Title: TBK1 (Serine/threonine-protein kinase TBK1), Homo sapiens [Q9UHD2] (entries 1 to 205 of 616)

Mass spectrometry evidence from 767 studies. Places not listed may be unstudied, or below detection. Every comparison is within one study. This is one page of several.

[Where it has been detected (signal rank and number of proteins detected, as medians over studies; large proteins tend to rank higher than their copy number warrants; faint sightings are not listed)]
- LN-229 cells | #210 of 2900 (1 study)
- HMy2.C1R cells | #700 of 7700 (1 study)
- WM239A cells | #940 of 7200 (1 study)
- RC-K8 cells | #1000 of 7800 (1 study)
- MUTZ-3 cells | #760 of 4200 (1 study)
- prefrontal cortex | #1200 of 8500 (1 study)
- cervical squamous cell carcinoma cells | #1100 of 6300 (1 study)
- MCF7 and T47D cells | #1400 of 7400 (1 study)
- testis | #1300 of 5700 (1 study)
- OCI-Ly1 cells | #1500 of 7900 (1 study)
- KBM-7 cells | #1500 of 7500 (1 study)
- cultured breast cell line | #1400 of 6900 (1 study)
- Burkitt lymphoma tumor | #1200 of 4900 (1 study)
- osteoblasts | #1600 of 7100 (1 study)
- skin-derived mast cells | #1200 of 4100 (1 study)
- HCCLM3 cells | #1500 of 5800 (1 study)
- peripheral blood mononuclear cells | #1500 of 6100 (4 studies, 1300 to 3100)
- kidney tubular epithelial cells | #1900 of 9200 (1 study)
- SaOS-2 cells | #1700 of 7000 (1 study)
- COR-L24 cells | #1900 of 8500 (1 study)
- LS1034 cells | #1900 of 7900 (1 study)
- lymphoma cell lines | #2000 of 9100 (1 study)
- T24 cells | #1600 of 5700 (3 studies, 1500 to 2800)
- SNU-C5 cells (Homo sapiens with Escherichia coli) | #2100 of 9100 (1 study)
- LM2 cells | #1800 of 7400 (1 study)
- LNCaP AI cells | #1800 of 6700 (1 study)
- TIG-3 cells | #1800 of 6700 (1 study)
- iPSC-derived cortical neurons | #1500 of 4600 (1 study)
- MEL202 R625G-DEG cells | #1900 of 7900 (1 study)
- 1321N1 cells | #2300 of 11000 (1 study)
- urothelial cells | #1900 of 7500 (1 study)
- SNU-C5 cells | #2000 of 8000 (1 study)
- ARPE-19 cells | #2100 of 8300 (1 study)
- LS180 cells | #2400 of 11000 (1 study)
- mesangial cells | #1900 of 6800 (1 study)
- urothelial cells (Homo sapiens with BK polyomavirus) | #2000 of 7500 (1 study)
- soleus muscle | #1700 of 5800 (1 study)
- MCF7-TR cells | #1300 of 3100 (1 study)
- HLE-B3 cells | #1600 of 4600 (1 study)
- SK-MEL-28 cells | #2400 of 11000 (1 study)
- Panc 10.05 cells | #1700 of 5500 (1 study)
- giant cell tumor of bone cells | #2000 of 7000 (1 study)
- BT-549 cells | #2000 of 7000 (3 studies, 1600 to 2100)
- A549-hACE2 cells (Homo sapiens with Severe acute respiratory syndrome coronavirus 2) | #1900 of 6700 (1 study)
- TEX cells | #1900 of 6800 (1 study)
- foreskin fibroblasts | #2000 of 7200 (1 study)
- endothelial cells | #1600 of 4300 (1 study)
- NALM-6 cells | #2100 of 8100 (1 study)
- A549-hACE2 cells | #2000 of 6700 (1 study)
- CD4+CCR6+ T cells | #1700 of 5000 (1 study)
- bone marrow reticulocytes | #1000 of 1700 (1 study)
- blood neutrophils | #1500 of 3900 (8 studies, middle half 880 to 1800)
- KM12L4a cells | #1800 of 5600 (1 study)
- Ewing sarcoma cells | #2100 of 7300 (1 study)
- Ramos cells | #2000 of 6600 (3 studies, 1700 to 2500)
- pleura | #1900 of 5500 (1 study)
- NCI-H1568 cells | #2100 of 7200 (1 study)
- JJN-3 cells | #2300 of 8400 (1 study)
- meibomian gland carcinoma cells | #1500 of 3800 (1 study)
- placenta barrier model | #2100 of 7000 (1 study)
- AsPC-1 cells | #1800 of 5300 (2 studies, 1400 to 2300)
- NCI-H929 cells | #2300 of 8500 (1 study)
- organotypic epidermis | #2100 of 6700 (1 study)
- Patu-T cells | #1300 of 2800 (1 study)
- NB1 cells | #2300 of 8300 (2 studies, 1500 to 3200)
- renal proximal tubular epithelial cells | #2200 of 7500 (1 study)
- BxPC-3 cells | #1500 of 3400 (2 studies)
- BT-20 cells | #2300 of 8100 (1 study)
- gingival fibroblasts (Homo sapiens with Human alphaherpesvirus 1) | #1900 of 5200 (1 study)
- renal proximal tubular epithelial cells (Homo sapiens with BK polyomavirus) | #2200 of 7500 (1 study)
- K029A cells | #2100 of 6600 (1 study)
- hCMEC/D3 cells | #1900 of 5500 (2 studies, 690 to 3200)
- synovial fibroblasts | #2000 of 6000 (1 study)
- RKO cells | #2000 of 5900 (7 studies, 1500 to 2600)
- memory T cells | #1900 of 5500 (1 study)
- platelets | #1600 of 3500 (3 studies, 1400 to 2400)
- blood platelets | #1600 of 3700 (2 studies, 1300 to 1900)
- 1BR3-hTERT cells | #2300 of 7400 (1 study)
- craniopharyngioma | #2000 of 5300 (1 study)
- skeletal muscle myotubes | #1600 of 3400 (2 studies, 1400 to 1700)
- bone marrow mesenchymal stem cells | #2000 of 5500 (2 studies, 1800 to 2200)
- sperm | #1800 of 4500 (6 studies, 1000 to 2200)
- MDA-MB-468 cells | #2100 of 6200 (4 studies, 1800 to 3400)
- THP-1 macrophages (Homo sapiens with Vaccinia virus) | #2300 of 7200 (1 study)
- A-498 cells | #2400 of 7400 (1 study)
- skin fibroblasts | #1900 of 4500 (5 studies, 880 to 4200)
- HPAF-II cells | #1900 of 4900 (1 study)
- MFM223 and MDA-MB-231 cells | #2300 of 6900 (1 study)
- CHME3 cells | #1700 of 3800 (1 study)
- Huh7 cells (Homo sapiens with SARS coronavirus) | #2200 of 6500 (1 study)
- T2 cells | #1900 of 4700 (1 study)
- ovarian clear cell carcinoma cells | #2200 of 6100 (1 study)
- urothelial tumoroids | #1700 of 3800 (1 study)
- osteosarcoma cells | #2400 of 7100 (1 study)
- A549 cells | #2300 of 6900 (21 studies, middle half 2200 to 2900)
- placental villi (Homo sapiens with Zika virus) | #1600 of 3200 (1 study)
- neutrophils | #1600 of 3100 (4 studies, 1400 to 2100)
- iPSC-derived retinal pigment epithelium | #2500 of 7600 (1 study)
- LX-2 cells | #2400 of 7300 (2 studies, 1600 to 3300)
- A549 cells (Homo sapiens with Simian adenovirus Y25 with Severe acute respiratory syndrome coronavirus 2) | #2300 of 6400 (1 study)
- pancreatic stellate cells | #1900 of 4200 (1 study)
- iPSC-derived astrocytes (Homo sapiens with JC polyomavirus) | #2500 of 7600 (1 study)
- SW1710 cells | #1500 of 2500 (1 study)
- urothelial tumor cells | #1800 of 3700 (1 study)
- dermal microvascular endothelial cells | #2400 of 6700 (2 studies, 1800 to 2900)
- chronic lymphocytic leukemia cells | #1800 of 3800 (3 studies, 1600 to 2400)
- patient-derived tumoroids | #2400 of 6600 (1 study)
- BEAS-2B cells | #2100 of 5200 (2 studies, 1500 to 2700)
- GP2d cells | #2300 of 6200 (1 study)
- embryoid bodies | #2500 of 7200 (1 study)
- Hs 578T cells | #2200 of 5500 (1 study)
- CD8+ T cell clones | #1600 of 2800 (1 study)
- Huh7 cells (Homo sapiens with MERS coronavirus) | #2500 of 6900 (1 study)
- T cells | #1900 of 4200 (4 studies, 1500 to 2400)
- LM3 cells | #2200 of 5300 (1 study)
- pancreatic neuroendocrine neoplasm | #2500 of 7000 (1 study)
- HFF-1 cells | #2500 of 7200 (2 studies, 2400 to 2700)
- GAMG cells | #2500 of 7000 (2 studies, 2400 to 2700)
- Calu-3 cells (Homo sapiens with Severe acute respiratory syndrome coronavirus 2) | #2600 of 7400 (3 studies, 1700 to 4100)
- UT-7 cells | #2300 of 5900 (1 study)
- naive pluripotent stem cells | #2000 of 4300 (1 study)
- SEM cells | #2700 of 8100 (1 study)
- U-87 MG cells | #2600 of 7400 (3 studies, 410 to 3500)
- MCF-7 cells | #2400 of 6400 (20 studies, middle half 1700 to 2800)
- stem cell-derived cardiomyocyte aggregates | #1900 of 4000 (1 study)
- THP-1 macrophages | #2100 of 4900 (7 studies, 1500 to 3300)
- 143B cells | #2100 of 4500 (1 study)
- liver spheroids | #2400 of 5900 (1 study)
- NCI-H838 cells | #1700 of 3100 (1 study)
- HaCaT cells (Homo sapiens with Human alphaherpesvirus 1) | #2300 of 5800 (1 study)
- BJ fibroblasts | #1500 of 2500 (1 study)
- bone marrow mesenchymal stromal cells | #2400 of 5800 (1 study)
- cultured cancer cells | #2800 of 8300 (1 study)
- HT-29 cells | #2800 of 8300 (4 studies, 1800 to 3400)
- GSC456 glioblastoma stem cells | #2600 of 7000 (1 study)
- HCT116 cells | #2400 of 6000 (25 studies, middle half 2100 to 3100)
- prostate tumor orthograft (Homo sapiens with Mus musculus) | #1700 of 3000 (1 study)
- A549 cells (Homo sapiens with Influenza A virus) | #2600 of 7100 (4 studies, 2200 to 3200)
- HFFF-TERT fibroblasts (Homo sapiens with Human betaherpesvirus 5) | #2600 of 7000 (2 studies, 2300 to 3000)
- BJ-5ta cells | #2500 of 6400 (1 study)
- TT cells | #2800 of 8100 (1 study)
- tumor | #2500 of 6200 (1 study)
- synovial membrane | #2600 of 7000 (1 study)
- CD8+ CAR-T cells | #2500 of 6400 (1 study)
- dental pulp stem cells | #2100 of 4400 (1 study)
- ML-2 cells | #2400 of 5800 (1 study)
- HUVEC | #2500 of 6300 (6 studies, 1100 to 4100)
- IMR-90 cells | #2800 of 7500 (1 study)
- U2OS cells | #2600 of 6700 (11 studies, middle half 2200 to 3200)
- coronary artery smooth muscle cells | #2000 of 4000 (1 study)
- T-ALL cells | #2800 of 7500 (1 study)
- HUVEC-CS cells | #2500 of 5900 (1 study)
- microglia | #2700 of 7200 (1 study)
- CD34+ hematopoietic stem/progenitor cells | #2700 of 7000 (1 study)
- SET-2 cells | #2500 of 5900 (1 study)
- fibroblasts (Homo sapiens with human cytomegalovirus) | #2600 of 6600 (1 study)
- Caco-2 cells | #2500 of 6000 (4 studies, 540 to 2700)
- NB4 cells | #2300 of 4900 (2 studies, 1500 to 3100)
- CD4+ CAR-T cells | #2300 of 5100 (1 study)
- ACHN cells | #1900 of 3400 (1 study)
- cerebral cortex | #2400 of 5500 (3 studies, 2100 to 3100)
- HT-1080 cells | #3000 of 8500 (2 studies, 2900 to 3200)
- MNT-1 cells | #2500 of 5800 (2 studies, 2000 to 3000)
- JeKo-1 cells | #2500 of 5500 (1 study)
- HFFF2 cells | #2700 of 6700 (1 study)
- cortical organoids | #2300 of 4900 (3 studies, 1800 to 2900)
- U251 cells | #2400 of 5400 (3 studies, 2300 to 2600)
- Huh1 cells | #2500 of 5900 (2 studies, 1900 to 3200)
- cancer cell lines | #2800 of 6900 (2 studies, 2100 to 3500)
- iPSC-derived endothelial cells | #2700 of 6700 (1 study)
- HEL92.1.7 cells | #2600 of 5800 (1 study)
- Ishikawa cells | #2800 of 6800 (1 study)
- DAOY cells | #2600 of 5900 (2 studies, 2300 to 2800)
- valve interstitial cells | #2900 of 7600 (1 study)
- kidney tubulointerstitium | #2800 of 6800 (1 study)
- UPMD2 cells | #1900 of 3200 (1 study)
- pancreatic duct-like organoids | #2400 of 5200 (2 studies, 1100 to 3700)
- dermal lymphatic endothelial cells | #2300 of 4600 (1 study)
- myospheres | #1700 of 2500 (1 study)
- bone marrow plasma cells | #2600 of 5900 (1 study)
- iPSC-derived microglia | #2800 of 6700 (2 studies, 2500 to 3000)
- H460 cells | #2700 of 6500 (1 study)
- premotor cortex | #2100 of 3700 (1 study)
- cerebellum | #2100 of 3800 (2 studies, 1600 to 2600)
- pancreatic tumor | #3100 of 8200 (2 studies, 2400 to 3700)
- PSN1 cells | #3200 of 8900 (1 study)
- PNT1A cells | #2500 of 5300 (1 study)
- cancer-associated fibroblasts | #2800 of 6700 (2 studies, 2400 to 3200)
- NCI-H660 cells | #3300 of 9500 (1 study)
- monocyte-derived mature dendritic cells | #2100 of 3900 (1 study)
- skin mast cells | #1900 of 2900 (1 study)
- Tig120 fibroblasts | #2000 of 3500 (1 study)
- MEG-01 cells | #2900 of 7300 (2 studies, 2600 to 3300)
- HFFF2 cells (Homo sapiens with Human betaherpesvirus 5) | #2800 of 6800 (1 study)
- H1299 cells | #3000 of 7500 (2 studies, 2600 to 3400)
- lung microvascular endothelial cells | #2300 of 4600 (1 study)
- CA1 region of hippocampus | #2500 of 5300 (1 study)
- mature monocyte-derived dendritic cells (Homo sapiens with human herpesvirus 2) | #2100 of 3800 (1 study)
- A375R cells | #2600 of 5600 (1 study)
- hippocampus | #2500 of 5000 (2 studies, 2100 to 2800)
- mesenchymal stem cells | #2900 of 6900 (2 studies, 2800 to 2900)
- HPAC cells | #2700 of 6100 (1 study)
- mature monocyte-derived dendritic cells (Homo sapiens with human herpesvirus 1) | #2100 of 3800 (1 study)
- Caco-2 cells (Homo sapiens with Severe acute respiratory syndrome coronavirus 2) | #2800 of 6300 (2 studies, 2700 to 2800)
- HL-60 cells | #2600 of 5700 (3 studies, 2100 to 3200)